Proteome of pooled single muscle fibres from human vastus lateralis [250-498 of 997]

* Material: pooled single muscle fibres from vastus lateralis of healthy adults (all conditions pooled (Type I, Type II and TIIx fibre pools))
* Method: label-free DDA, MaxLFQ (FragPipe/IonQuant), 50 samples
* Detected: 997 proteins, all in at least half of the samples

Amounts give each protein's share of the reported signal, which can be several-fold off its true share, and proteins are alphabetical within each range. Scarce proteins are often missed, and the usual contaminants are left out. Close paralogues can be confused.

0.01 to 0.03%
ACADM (Medium-chain specific acyl-CoA dehydrogenase, mitochondrial); ACTR1A (Alpha-centractin); ACYP2 (Acylphosphatase-2); ADH5 (Alcohol dehydrogenase class-3); ADPRHL1 (Inactive ADP-ribosyltransferase ARH2); ADSL (Adenylosuccinate lyase); AHNAK (Neuroblast differentiation-associated protein AHNAK); AIFM1 (Apoptosis-inducing factor 1, mitochondrial); ALDH1A1 (Aldehyde dehydrogenase 1A1); ALDH2 (Aldehyde dehydrogenase, mitochondrial); ALDH4A1 (Delta-1-pyrroline-5-carboxylate dehydrogenase, mitochondrial); ANKRD2 (Ankyrin repeat domain-containing protein 2); APOOL (MICOS complex subunit MIC27); ARL6IP5 (PRA1 family protein 3); ATP1A2 (Sodium/potassium-transporting ATPase subunit alpha-2); ATP5MG (ATP synthase F(0) complex subunit g, mitochondrial); ATP5PF (ATP synthase peripheral stalk subunit F6, mitochondrial); BAG3 (BAG family molecular chaperone regulator 3); BLVRB (Flavin reductase (NADPH)); BSG (Basigin).
CA1 (Carbonic anhydrase 1); CACNA2D1 (Voltage-dependent calcium channel subunit alpha-2/delta-1); CAMK2A (Calcium/calmodulin-dependent protein kinase type II subunit alpha); CANX (Calnexin); CAP2 (Adenylyl cyclase-associated protein 2); CAPN1 (Calpain-1 catalytic subunit); CAPN3 (Calpain-3); CAPNS1 (Calpain small subunit 1); CAPZB (F-actin-capping protein subunit beta); CAT (Catalase); CAVIN1 (Caveolae-associated protein 1); CD36 (Platelet glycoprotein 4); CFL1 (Cofilin-1); CHCHD3 (MICOS complex subunit MIC19); CLTC (Clathrin heavy chain 1); CMYA5 (Cardiomyopathy-associated protein 5); COQ5 (2-methoxy-6-polyprenyl-1,4-benzoquinol methylase, mitochondrial); COQ7 (NADPH-dependent 3-demethoxyubiquinone 3-hydroxylase, mitochondrial); CORO6 (Coronin-6); COX6C (Cytochrome c oxidase subunit 6C).
COX7A1 (Cytochrome c oxidase subunit 7A1, mitochondrial); CPT1B (Carnitine O-palmitoyltransferase 1, muscle isoform); CRYZ (Quinone oxidoreductase); CSTB (Cystatin-B); CYB5R3 (NADH-cytochrome b5 reductase 3); DBI (Acyl-CoA-binding protein); DDAH1 (N(G),N(G)-dimethylarginine dimethylaminohydrolase 1); DDT (D-dopachrome decarboxylase); DGLUCY (D-glutamate cyclase, mitochondrial); DLST (Dihydrolipoyllysine-residue succinyltransferase component of 2-oxoglutarate dehydrogenase complex, mitochondrial); DMD (Dystrophin); DYSF (Dysferlin); ECI1 (Enoyl-CoA delta isomerase 1, mitochondrial); ECI2 (Enoyl-CoA delta isomerase 2); EEF1D (Elongation factor 1-delta); EEF1G (Elongation factor 1-gamma); EEF2 (Elongation factor 2); EHD2 (EH domain-containing protein 2); EIF4A2 (Eukaryotic initiation factor 4A-II); EIF5A (Eukaryotic translation initiation factor 5A-1).
EPHX1 (Epoxide hydrolase 1); ETFA (Electron transfer flavoprotein subunit alpha, mitochondrial); ETFDH (Electron transfer flavoprotein-ubiquinone oxidoreductase, mitochondrial); FAM162A (Protein FAM162A); FGG (Fibrinogen gamma chain); FHL3 (Four and a half LIM domains protein 3); FKBP1A (Peptidyl-prolyl cis-trans isomerase FKBP1A); FKBP3 (Peptidyl-prolyl cis-trans isomerase FKBP3); FUNDC2 (FUN14 domain-containing protein 2); GAMT (Guanidinoacetate N-methyltransferase); GBE1 (1,4-alpha-glucan-branching enzyme); GDI2 (Rab GDP dissociation inhibitor beta); GLO1 (Lactoylglutathione lyase); GPD1L (Glycerol-3-phosphate dehydrogenase 1-like protein); GPT (Alanine aminotransferase 1); GRHPR (Glyoxylate reductase/hydroxypyruvate reductase); GSN (Gelsolin); GSTM1 (Glutathione S-transferase Mu 1); GSTM3 (Glutathione S-transferase Mu 3); GSTO1 (Glutathione S-transferase omega-1).
H2AC20 (Histone H2A type 2-C); H2BC12 (Histone H2B type 1-K); H4C1 (Histone H4); HAGH (Hydroxyacylglutathione hydrolase, mitochondrial); HIBCH (3-hydroxyisobutyryl-CoA hydrolase, mitochondrial); HK1 (Hexokinase-1); HNRNPA2B1 (Heterogeneous nuclear ribonucleoproteins A2/B1); HRC (Sarcoplasmic reticulum histidine-rich calcium-binding protein); HSPA5 (Endoplasmic reticulum chaperone BiP); HSPB2 (Heat shock protein beta-2); HSPG2 (Basement membrane-specific heparan sulfate proteoglycan core protein); IDH3A (Isocitrate dehydrogenase [NAD] subunit alpha, mitochondrial); IDH3G (Isocitrate dehydrogenase [NAD] subunit gamma, mitochondrial); IDI2 (Isopentenyl-diphosphate delta-isomerase 2); IGKC (Immunoglobulin kappa constant); KLHL40 (Kelch-like protein 40); LACTB (Serine beta-lactamase-like protein LACTB, mitochondrial); LAMA2 (Laminin subunit alpha-2); LAMB2 (Laminin subunit beta-2); LDHB (L-lactate dehydrogenase B chain).
LMCD1 (LIM and cysteine-rich domains protein 1); LRRC10B (Leucine-rich repeat-containing protein 10B); MICOS10 (MICOS complex subunit MIC10); MT-ATP6 (ATP synthase F(0) complex subunit a); MT-CO3 (Cytochrome c oxidase subunit 3); MT-CYB (Cytochrome b); MT-ND2 (NADH-ubiquinone oxidoreductase chain 2); MT-ND4 (NADH-ubiquinone oxidoreductase chain 4); MTCH2 (Mitochondrial carrier homolog 2); MTX2 (Metaxin-2); MYBPH (Myosin-binding protein H); MYH3 (Myosin-3); MYH6 (Myosin-6); MYOZ2 (Myozenin-2); MYOZ3 (Myozenin-3); NARS1 (Asparagine--tRNA ligase, cytoplasmic); NDUFA5 (NADH dehydrogenase [ubiquinone] 1 alpha subcomplex subunit 5); NDUFB3 (NADH dehydrogenase [ubiquinone] 1 beta subcomplex subunit 3); NDUFB6 (NADH dehydrogenase [ubiquinone] 1 beta subcomplex subunit 6); NDUFB8 (NADH dehydrogenase [ubiquinone] 1 beta subcomplex subunit 8, mitochondrial).
NDUFS5 (NADH dehydrogenase [ubiquinone] iron-sulfur protein 5); NDUFS6 (NADH dehydrogenase [ubiquinone] iron-sulfur protein 6, mitochondrial); NDUFV2 (NADH dehydrogenase [ubiquinone] flavoprotein 2, mitochondrial); NDUFV3 (NADH dehydrogenase [ubiquinone] flavoprotein 3, mitochondrial); NID1 (Nidogen-1); NME2 (Nucleoside diphosphate kinase B); NPEPPS (Puromycin-sensitive aminopeptidase); NUTF2 (Nuclear transport factor 2); P4HB (Protein disulfide-isomerase); PACSIN3 (Protein kinase C and casein kinase substrate in neurons protein 3); PDHX (Pyruvate dehydrogenase protein X component, mitochondrial); PDLIM1 (PDZ and LIM domain protein 1); PDLIM7 (PDZ and LIM domain protein 7); PHB1 (Prohibitin 1); PHKA1 (Phosphorylase b kinase regulatory subunit alpha, skeletal muscle isoform); PHKB (Phosphorylase b kinase regulatory subunit beta); PHKG1 (Phosphorylase b kinase gamma catalytic chain, skeletal muscle/heart isoform); PLIN4 (Perilipin-4); POTEI (POTE ankyrin domain family member I); PPIA (Peptidyl-prolyl cis-trans isomerase A).
PPP1CB (Serine/threonine-protein phosphatase PP1-beta catalytic subunit); PPP2R1A (Serine/threonine-protein phosphatase 2A 65 kDa regulatory subunit A alpha isoform); PREP (Prolyl endopeptidase); PRKAR1A (cAMP-dependent protein kinase type I-alpha regulatory subunit); PRKAR2A (cAMP-dependent protein kinase type II-alpha regulatory subunit); PSMA5 (Proteasome subunit alpha type-5); PSMA6 (Proteasome subunit alpha type-6); PSMA7 (Proteasome subunit alpha type-7); PSMB5 (Proteasome subunit beta type-5); PSMB6 (Proteasome subunit beta type-6); PTGES2 (Prostaglandin E synthase 2); QDPR (Dihydropteridine reductase); RAB10 (Ras-related protein Rab-10); RAN (GTP-binding nuclear protein Ran); RPS3 (Small ribosomal subunit protein uS3); RPS7 (Small ribosomal subunit protein eS7); RYR1 (Ryanodine receptor 1); S100A10 (Protein S100-A10); S100A9 (Protein S100-A9); SAMM50 (Sorting and assembly machinery component 50 homolog).
SELENBP1 (Methanethiol oxidase); SERPINA1 (Alpha-1-antitrypsin); SGCB (Beta-sarcoglycan); SGCG (Gamma-sarcoglycan); SH3BGR (SH3 domain-binding glutamic acid-rich protein); SLC25A20 (Mitochondrial carnitine/acylcarnitine carrier protein); STBD1 (Starch-binding domain-containing protein 1); SYNPO (Synaptopodin); SYNPO2L (Synaptopodin 2-like protein); TLN1 (Talin-1); TMEM11 (Transmembrane protein 11, mitochondrial); TMEM38A (Trimeric intracellular cation channel type A); TPT1 (Translationally-controlled tumor protein); TRDN (Triadin); TXN (Thioredoxin); TXN2 (Thioredoxin, mitochondrial); UBA1 (Ubiquitin-like modifier-activating enzyme 1); UBE2L3 (Ubiquitin-conjugating enzyme E2 L3); UBE2N (Ubiquitin-conjugating enzyme E2 N); UQCRQ (Cytochrome b-c1 complex subunit 8).
VAPA (Vesicle-associated membrane protein-associated protein A); VAPB (Vesicle-associated membrane protein-associated protein B/C); VCL (Vinculin); VCP (Transitional endoplasmic reticulum ATPase); VIM (Vimentin); XIRP1 (Xin actin-binding repeat-containing protein 1).

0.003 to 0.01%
ACOT1 (Acyl-coenzyme A thioesterase 1); ACTC1 (Actin, alpha cardiac muscle 1); AHCY (Adenosylhomocysteinase); ALDH3A2 (Aldehyde dehydrogenase family 3 member A2); ALDH5A1 (Succinate-semialdehyde dehydrogenase, mitochondrial); ALDH9A1 (4-trimethylaminobutyraldehyde dehydrogenase); ATP5MJ (ATP synthase F(0) complex subunit j, mitochondrial); BCL2L13 (Bcl-2-like protein 13); CACNB1 (Voltage-dependent L-type calcium channel subunit beta-1); CALR (Calreticulin); CAND2 (Cullin-associated NEDD8-dissociated protein 2); CCT2 (T-complex protein 1 subunit beta); COL15A1 (Collagen alpha-1(XV) chain); COL4A2 (Collagen alpha-2(IV) chain); COQ10A (Coenzyme Q-binding protein COQ10 homolog A, mitochondrial); COQ3 (Ubiquinone biosynthesis O-methyltransferase, mitochondrial); CPT2 (Carnitine O-palmitoyltransferase 2, mitochondrial); DCN (Decorin); DSP (Desmoplakin); DUSP3 (Dual specificity protein phosphatase 3); EEF1B2 (Elongation factor 1-beta); ELOC (Elongin-C); FABP4 (Fatty acid-binding protein, adipocyte); GSTT1 (Glutathione S-transferase theta-1); HBD (Hemoglobin subunit delta).
HNRNPA1 (Heterogeneous nuclear ribonucleoprotein A1); IARS2 (Isoleucine--tRNA ligase, mitochondrial); IDH3B (Isocitrate dehydrogenase [NAD] subunit beta, mitochondrial); JSRP1 (Junctional sarcoplasmic reticulum protein 1); LAMA5 (Laminin subunit alpha-5); LAMC1 (Laminin subunit gamma-1); LONP1 (Lon protease homolog, mitochondrial); MAP4 (Microtubule-associated protein 4); MECR (Enoyl-[acyl-carrier-protein] reductase, mitochondrial); MYH9 (Myosin-9); MYL12B (Myosin regulatory light chain 12B); MYL4 (Myosin light chain 4); MYPN (Myopalladin); NDUFA7 (NADH dehydrogenase [ubiquinone] 1 alpha subcomplex subunit 7); NDUFC2 (NADH dehydrogenase [ubiquinone] 1 subunit C2); PCBP1 (Poly(rC)-binding protein 1); PCYOX1 (Prenylcysteine oxidase 1); PRKAB2 (5'-AMP-activated protein kinase subunit beta-2); PSMA1 (Proteasome subunit alpha type-1); PSMB1 (Proteasome subunit beta type-1); PYGB (Glycogen phosphorylase, brain form); RDX (Radixin); RNH1 (Ribonuclease inhibitor); RPL12 (Large ribosomal subunit protein uL11); RPLP2 (Large ribosomal subunit protein P2).
RPS20 (Small ribosomal subunit protein uS10); RPSA (Small ribosomal subunit protein uS2); S100A8 (Protein S100-A8); SNTA1 (Alpha-1-syntrophin); ST13 (Hsc70-interacting protein); TACO1 (Translational activator of cytochrome c oxidase 1); TF (Serotransferrin); TMOD1 (Tropomodulin-1); TST (Thiosulfate sulfurtransferase); TUBA8 (Tubulin alpha-8 chain); TWF2 (Twinfilin-2); WARS1 (Tryptophan--tRNA ligase, cytoplasmic); YBX3 (Y-box-binding protein 3).